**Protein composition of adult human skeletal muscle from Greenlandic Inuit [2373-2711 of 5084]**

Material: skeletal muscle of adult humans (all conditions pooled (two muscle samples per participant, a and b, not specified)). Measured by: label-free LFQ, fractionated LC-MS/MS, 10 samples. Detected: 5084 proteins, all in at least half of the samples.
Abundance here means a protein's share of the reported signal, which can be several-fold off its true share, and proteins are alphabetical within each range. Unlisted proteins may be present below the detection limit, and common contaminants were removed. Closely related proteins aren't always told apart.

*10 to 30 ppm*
* ABCB10 – ATP-binding cassette sub-family B member 10, mitochondrial
* ABCB7 – Iron-sulfur clusters transporter ABCB7, mitochondrial
* ABCF2 – ATP-binding cassette sub-family F member 2
* ACACB – Acetyl-CoA carboxylase 2
* ACIN1 – Apoptotic chromatin condensation inducer in the nucleus
* ACSS1 – Acetyl-coenzyme A synthetase 2-like, mitochondrial
* ACTR1B – Beta-centractin
* ADO – 2-aminoethanethiol dioxygenase
* AFG1L – AFG1-like ATPase
* AGO2 – Protein argonaute-2
* AHNAK2 – Protein AHNAK2
* AKAP17A – A-kinase anchor protein 17A
* AKNA – Microtubule organization protein AKNA
* AKTIP – AKT-interacting protein
* ALDH1A2 – Retinal dehydrogenase 2
* ALG11 – GDP-Man:Man(3)GlcNAc(2)-PP-Dol alpha-1,2-mannosyltransferase
* ANKFY1 – Rabankyrin-5
* ANKRD11 – Ankyrin repeat domain-containing protein 11
* ANKRD17 – Ankyrin repeat domain-containing protein 17
* ANO6 – Anoctamin-6
* ANXA4 – Annexin A4
* AP3M1 – AP-3 complex subunit mu-1
* ARHGAP39 – Rho GTPase-activating protein 39
* ARHGAP40 – Rho GTPase-activating protein 40
* ARHGAP5 – Rho GTPase-activating protein 5
* ARHGDIB – Rho GDP-dissociation inhibitor 2
* ASAP1 – Arf-GAP with SH3 domain, ANK repeat and PH domain-containing protein 1
* ATG4A – Cysteine protease ATG4A
* ATPAF2 – ATP synthase mitochondrial F1 complex assembly factor 2
* ATRAID – All-trans retinoic acid-induced differentiation factor
* ATXN2 – Ataxin-2
* ATXN7L1 – Ataxin-7-like protein 1
* BARGIN/SH3BP1 – Bargin
* BCAP29 – B-cell receptor-associated protein 29
* BCKDHA – 2-oxoisovalerate dehydrogenase subunit alpha, mitochondrial
* BCLAF1 – Bcl-2-associated transcription factor 1
* BEST1 – Bestrophin-1
* BTBD1 – BTB/POZ domain-containing protein 1
* C11orf68 – UPF0696 protein C11orf68
* C1orf174 – UPF0688 protein C1orf174
* C6 – Complement component C6
* CALD1 – Caldesmon
* CALHM5 – Calcium homeostasis modulator protein 5
* CBR3 – Carbonyl reductase [NADPH] 3
* CCAR1 – Cell division cycle and apoptosis regulator protein 1
* CD37 – Leukocyte antigen CD37
* CD99 – CD99 antigen
* CDC27 – Cell division cycle protein 27 homolog
* CDK16 – Cyclin-dependent kinase 16
* CHMP4B – Charged multivesicular body protein 4b
* CLASP2 – CLIP-associating protein 2
* CLPP – ATP-dependent Clp protease proteolytic subunit, mitochondrial
* CLTCL1 – Clathrin heavy chain 2
* CMA1 – Chymase
* CMAS – N-acylneuraminate cytidylyltransferase
* CNPY2 – Protein canopy homolog 2
* CNTFR – Ciliary neurotrophic factor receptor subunit alpha
* COPG2 – Coatomer subunit gamma-2
* CORO1C – Coronin-1C
* CPSF6 – Cleavage and polyadenylation specificity factor subunit 6
* CREBZF – CREB/ATF bZIP transcription factor
* CRIP2 – Cysteine-rich protein 2
* CSRP1 – Cysteine and glycine-rich protein 1
* CSTF3 – Cleavage stimulation factor subunit 3
* CTNNB1 – Catenin beta-1
* CYP4X1 – Cytochrome P450 4X1
* DAD1 – Dolichyl-diphosphooligosaccharide--protein glycosyltransferase subunit DAD1
* DDX6 – Probable ATP-dependent RNA helicase DDX6
* DENR – Density-regulated protein
* DIAPH1 – Protein diaphanous homolog 1
* DNAH1 – Dynein axonemal heavy chain 1
* DNAH2 – Dynein axonemal heavy chain 2
* DNAJA3 – DnaJ homolog subfamily A member 3, mitochondrial
* DNAJB1 – DnaJ homolog subfamily B member 1
* DNAJB5 – DnaJ homolog subfamily B member 5
* DNAJC13 – DnaJ homolog subfamily C member 13
* DNPH1 – 5-hydroxymethyl-dUMP N-hydrolase
* DOCK11 – Dedicator of cytokinesis protein 11
* DOCK9 – Dedicator of cytokinesis protein 9
* DRG2 – Developmentally-regulated GTP-binding protein 2
* DTYMK – Thymidylate kinase
* DYNC1LI2 – Cytoplasmic dynein 1 light intermediate chain 2
* EDC4 – Enhancer of mRNA-decapping protein 4
* EEF2K – Eukaryotic elongation factor 2 kinase
* EHBP1 – EH domain-binding protein 1
* EIF2B5 – Translation initiation factor eIF2B subunit epsilon
* EIF2S2 – Eukaryotic translation initiation factor 2 subunit 2
* EIF3C/EIF3CL – Eukaryotic translation initiation factor 3 subunit C
* EIF3E – Eukaryotic translation initiation factor 3 subunit E
* EIF3F – Eukaryotic translation initiation factor 3 subunit F
* EIF4B – Eukaryotic translation initiation factor 4B
* ELP1 – Elongator complex protein 1
* EMC1 – ER membrane protein complex subunit 1
* EMD – Emerin
* ERGIC1 – Endoplasmic reticulum-Golgi intermediate compartment protein 1
* ERP29 – Endoplasmic reticulum resident protein 29
* EWSR1 – RNA-binding protein EWS
* EXOC3 – Exocyst complex component 3
* FAHD1 – Oxaloacetate tautomerase FAHD1, mitochondrial
* FAM3C – Protein FAM3C
* FASTKD5 – FAST kinase domain-containing protein 5, mitochondrial
* FBXO41 – F-box only protein 41
* FBXO46 – F-box only protein 46
* FLOT1 – Flotillin-1
* FN3KRP – Ketosamine-3-kinase
* FYCO1 – FYVE and coiled-coil domain-containing protein 1
* GALM – Galactose mutarotase
* GATM – Glycine amidinotransferase, mitochondrial
* GFM1 – Elongation factor G, mitochondrial
* GGH – Gamma-glutamyl hydrolase
* GLRX3 – Glutaredoxin-3
* GOLGA4 – Golgin subfamily A member 4
* GPX3 – Glutathione peroxidase 3
* GRSF1 – G-rich sequence factor 1
* GSS – Glutathione synthetase
* GUF1 – Translation factor GUF1, mitochondrial
* HEXB – Beta-hexosaminidase subunit beta
* HIKESHI – Protein Hikeshi
* HLA-E – HLA class I histocompatibility antigen, alpha chain E
* HNRNPUL1 – Heterogeneous nuclear ribonucleoprotein U-like protein 1
* HSD17B12 – Very-long-chain 3-oxoacyl-CoA reductase
* IER3IP1 – Immediate early response 3-interacting protein 1
* IGKV2D-29/IGKV2-29 – Immunoglobulin kappa variable 2D-29
* IGKV4-1 – Immunoglobulin kappa variable 4-1
* ILF2 – Interleukin enhancer-binding factor 2
* ILK – Scaffold protein ILK
* INO80 – Chromatin-remodeling ATPase INO80
* IQGAP2 – Ras GTPase-activating-like protein IQGAP2
* ISOC2 – Isochorismatase domain-containing protein 2
* ITGA2B – Integrin alpha-IIb
* ITGA9 – Integrin alpha-9
* ITGB2 – Integrin beta-2
* ITIH4 – Inter-alpha-trypsin inhibitor heavy chain H4
* ITPKC – Inositol-trisphosphate 3-kinase C
* ITSN1 – Intersectin-1
* KDM4B – Lysine-specific demethylase 4B
* KDR – Vascular endothelial growth factor receptor 2
* KGD4 – Alpha-ketoglutarate dehydrogenase component 4
* KIF5B – Kinesin-1 heavy chain
* KLC1 – Kinesin light chain 1
* KMT2A – Histone-lysine N-methyltransferase 2A
* L1CAM – Neural cell adhesion molecule L1
* LAMA1 – Laminin subunit alpha-1
* LBP – Lipopolysaccharide-binding protein
* LEMD2 – LEM domain-containing protein 2
* LGALSL – Galectin-related protein
* LIMS3 – LIM and senescent cell antigen-like-containing domain protein
* LMAN2 – Vesicular integral-membrane protein VIP36
* LNPEP – Leucyl-cystinyl aminopeptidase
* LTBP4 – Latent-transforming growth factor beta-binding protein 4
* LUZP1 – Leucine zipper protein 1
* LYST – Lysosomal-trafficking regulator
* LZIC – Protein LZIC
* MAP1B – Microtubule-associated protein 1B
* MAP1S – Microtubule-associated protein 1S
* MAP3K5 – Mitogen-activated protein kinase kinase kinase 5
* MAP7D3 – MAP7 domain-containing protein 3
* MAPKAPK2 – MAP kinase-activated protein kinase 2
* MAST4 – Microtubule-associated serine/threonine-protein kinase 4
* MAT2A – S-adenosylmethionine synthase isoform type-2
* MAT2B – Methionine adenosyltransferase 2 subunit beta
* MECR – Enoyl-[acyl-carrier-protein] reductase, mitochondrial
* MED23 – Mediator of RNA polymerase II transcription subunit 23
* MEMO1 – Protein MEMO1
* MLYCD – Malonyl-CoA decarboxylase, mitochondrial
* MPHOSPH9 – M-phase phosphoprotein 9
* MPRIP – Myosin phosphatase Rho-interacting protein
* MPST – 3-mercaptopyruvate sulfurtransferase
* MRPL39 – Large ribosomal subunit protein mL39
* MRPS31 – Small ribosomal subunit protein mS31
* MUL1 – Mitochondrial ubiquitin ligase activator of NFKB 1
* MYO3B – Myosin-IIIb
* MYOC – Myocilin
* NAA15 – N-alpha-acetyltransferase 15, NatA auxiliary subunit
* NAE1 – NEDD8-activating enzyme E1 regulatory subunit
* NAXD – ATP-dependent (S)-NAD(P)H-hydrate dehydratase
* NCAM2 – Neural cell adhesion molecule 2
* NCK1 – SH2/SH3 adapter protein NCK1
* NDC80 – Kinetochore protein NDC80 homolog
* NDUFA8 – NADH dehydrogenase [ubiquinone] 1 alpha subcomplex subunit 8
* NDUFB1 – NADH dehydrogenase [ubiquinone] 1 beta subcomplex subunit 1
* NF2 – Merlin
* NIT1 – Deaminated glutathione amidase
* NOP2 – 28S rRNA (cytosine(4447)-C(5))-methyltransferase
* NPLOC4 – Nuclear protein localization protein 4 homolog
* NPTN – Neuroplastin
* NRTN – Neurturin
* NSMAF – Protein FAN
* NUCB2 – Nucleobindin-2
* NUDT19 – Acyl-coenzyme A diphosphatase NUDT19
* NUP153 – Nuclear pore complex protein Nup153
* NUP210L – Nuclear pore membrane glycoprotein 210-like
* NXN – Nucleoredoxin
* PACS2 – Phosphofurin acidic cluster sorting protein 2
* PAICS – Bifunctional phosphoribosylaminoimidazole carboxylase/phosphoribosylaminoimidazole succinocarboxamide synthetase
* PALLD – Palladin
* PAMR1 – Inactive serine protease PAMR1
* PBRM1 – Protein polybromo-1
* PCBD1 – Pterin-4-alpha-carbinolamine dehydratase
* PCM1 – Pericentriolar material 1 protein
* PDE12 – 2',5'-phosphodiesterase 12
* PDE3A – cGMP-inhibited 3',5'-cyclic phosphodiesterase 3A
* PDK2 – [Pyruvate dehydrogenase (acetyl-transferring)] kinase isozyme 2, mitochondrial
* PDPR – Pyruvate dehydrogenase phosphatase regulatory subunit, mitochondrial
* PDXK – Pyridoxal kinase
* PHGDH – D-3-phosphoglycerate dehydrogenase
* PIGS – GPI-anchor transamidase component PIGS
* PIK3R1 – Phosphatidylinositol 3-kinase regulatory subunit alpha
* PISD – Phosphatidylserine decarboxylase proenzyme, mitochondrial
* PITRM1 – Presequence protease, mitochondrial
* PLAA – Phospholipase A-2-activating protein
* PLG – Plasminogen
* PLGRKT – Plasminogen receptor (KT)
* PLIN5 – Perilipin-5
* PLXND1 – Plexin-D1
* PMM2 – Phosphomannomutase 2
* PMPCA – Mitochondrial-processing peptidase subunit alpha
* PMPCB – Mitochondrial-processing peptidase subunit beta
* POLR2C – DNA-directed RNA polymerase II subunit RPB3
* POMGNT2 – Protein O-linked-mannose beta-1,4-N-acetylglucosaminyltransferase 2
* POPDC2 – Popeye domain-containing protein 2
* PPM1J – Protein phosphatase 1J
* PPME1 – Protein phosphatase methylesterase 1
* PPP1R12B – Protein phosphatase 1 regulatory subunit 12B
* PPP1R14C – Protein phosphatase 1 regulatory subunit 14C
* PPP6C – Serine/threonine-protein phosphatase 6 catalytic subunit
* PPP6R1 – Serine/threonine-protein phosphatase 6 regulatory subunit 1
* PRP4K – Serine/threonine-protein kinase PRP4 homolog
* PRPF40A – Pre-mRNA-processing factor 40 homolog A
* PRPF6 – Pre-mRNA-processing factor 6
* PRR36 – Proline-rich protein 36
* PRRC2A – Protein PRRC2A
* PRTN3 – Myeloblastin
* PSMC6 – 26S proteasome regulatory subunit 10B
* PSME1 – Proteasome activator complex subunit 1
* PTDSS2 – Phosphatidylserine synthase 2
* PTGR1 – Prostaglandin reductase 1
* PTPMT1 – Phosphatidylglycerophosphatase and protein-tyrosine phosphatase 1
* PUDP – Pseudouridine-5'-phosphatase
* PUM1 – Pumilio homolog 1
* PURB – Transcriptional regulator protein Pur-beta
* PYGB – Glycogen phosphorylase, brain form
* RAB11FIP5 – Rab11 family-interacting protein 5
* RAB1B – Ras-related protein Rab-1B
* RALA – Ras-related protein Ral-A
* RARS1 – Arginine--tRNA ligase, cytoplasmic
* RASA4/RASA4B – Ras GTPase-activating protein 4
* RBKS – Ribokinase
* RBM26 – RNA-binding protein 26
* RBMXL2 – RNA-binding motif protein, X-linked-like-2
* RBP4 – Retinol-binding protein 4
* RMDN2 – Regulator of microtubule dynamics protein 2
* RNF17 – RING finger protein 17
* ROCK1 – Rho-associated protein kinase 1
* RPF2 – Ribosome production factor 2 homolog
* RPIA – Ribose-5-phosphate isomerase
* RPL10/RPL10L – Large ribosomal subunit protein uL16
* RPL29 – Large ribosomal subunit protein eL29
* RPS26/RPS26P11 – Small ribosomal subunit protein eS26
* RPS27L – Ribosomal protein eS27-like
* RRAS – Ras-related protein R-Ras
* RTN4IP1 – NAD(P)H oxidoreductase RTN4IP1, mitochondrial
* RUVBL1 – RuvB-like 1
* SCFD2 – Sec1 family domain-containing protein 2
* SEC23A – Protein transport protein Sec23A
* SEC63 – Translocation protein SEC63 homolog
* SEPTIN11 – Septin-11
* SERPINA4 – Kallistatin
* SERPINB9 – Serpin B9
* SERPINF1 – Pigment epithelium-derived factor
* SHOX2 – Short stature homeobox protein 2
* SKIC8 – Superkiller complex protein 8
* SLC22A7 – Solute carrier family 22 member 7
* SLC38A10 – Solute carrier family 38 member 10
* SMARCC2 – SWI/SNF complex subunit SMARCC2
* SMC3 – Structural maintenance of chromosomes protein 3
* SNTB2 – Beta-2-syntrophin
* SNX18 – Sorting nexin-18
* SNX2 – Sorting nexin-2
* SNX3 – Sorting nexin-3
* SORT1 – Sortilin
* SPR – Sepiapterin reductase
* SRP9 – Signal recognition particle 9 kDa protein
* SRRM5 – Serine/arginine repetitive matrix protein 5
* SSBP1 – Single-stranded DNA-binding protein, mitochondrial
* STARD7 – StAR-related lipid transfer protein 7, mitochondrial
* STAT1 – Signal transducer and activator of transcription 1-alpha/beta
* STAU2 – Double-stranded RNA-binding protein Staufen homolog 2
* SUB1 – Activated RNA polymerase II transcriptional coactivator p15
* SUN1 – SUN domain-containing protein 1
* SUOX – Sulfite oxidase, mitochondrial
* TACC2 – Transforming acidic coiled-coil-containing protein 2
* TAF15 – TATA-binding protein-associated factor 2N
* TAF7 – Transcription initiation factor TFIID subunit 7
* TBC1D17 – TBC1 domain family member 17
* TBCC – Tubulin-specific chaperone C
* TCAF1 – TRPM8 channel-associated factor 1
* TGOLN2 – Trans-Golgi network integral membrane protein 2
* THEM4 – Acyl-coenzyme A thioesterase THEM4
* TIMM21 – Mitochondrial import inner membrane translocase subunit Tim21
* TKFC – Triokinase/FMN cyclase
* TMCC3 – Transmembrane and coiled-coil domain protein 3
* TMED5 – Transmembrane emp24 domain-containing protein 5
* TMEM126A – Transmembrane protein 126A
* TMEM33 – Transmembrane protein 33
* TMEM38B – Trimeric intracellular cation channel type B
* TMEM65 – Transmembrane protein 65
* TMEM70 – Transmembrane protein 70, mitochondrial
* TP53RK – EKC/KEOPS complex subunit TP53RK
* TPP1 – Tripeptidyl-peptidase 1
* TPPP – Tubulin polymerization-promoting protein
* TRAPPC3 – Trafficking protein particle complex subunit 3
* TRMT1L – tRNA (guanine(27)-N(2))-dimethyltransferase
* TUBGCP5 – Gamma-tubulin complex component 5
* UBE2K – Ubiquitin-conjugating enzyme E2 K
* UBE3A – Ubiquitin-protein ligase E3A
* UBL4A – Ubiquitin-like protein 4A
* UBLCP1 – Ubiquitin-like domain-containing CTD phosphatase 1
* UBQLN1 – Ubiquilin-1
* UBTF – Nucleolar transcription factor 1
* UCHL3 – Ubiquitin carboxyl-terminal hydrolase isozyme L3
* UFSP2 – Ufm1-specific protease 2
* UGDH – UDP-glucose 6-dehydrogenase
* UGGT1 – UDP-glucose:glycoprotein glucosyltransferase 1
* ULK3 – Serine/threonine-protein kinase ULK3
* USP25 – Ubiquitin carboxyl-terminal hydrolase 25
* USP29 – Ubiquitin carboxyl-terminal hydrolase 29
* USP31 – Ubiquitin carboxyl-terminal hydrolase 31
* VAC14 – Protein VAC14 homolog
* VAT1 – Synaptic vesicle membrane protein VAT-1 homolog
* VCAN – Versican core protein
* VPS52 – Vacuolar protein sorting-associated protein 52 homolog
* WDR77 – Methylosome protein WDR77
* WRNIP1 – ATPase WRNIP1
* ZC3H18 – Zinc finger CCCH domain-containing protein 18
* ZC3H7B – Zinc finger CCCH domain-containing protein 7B
* ZFP91 – E3 ubiquitin-protein ligase ZFP91
* ZRANB2 – Zinc finger Ran-binding domain-containing protein 2
* ZSWIM8 – Zinc finger SWIM domain-containing protein 8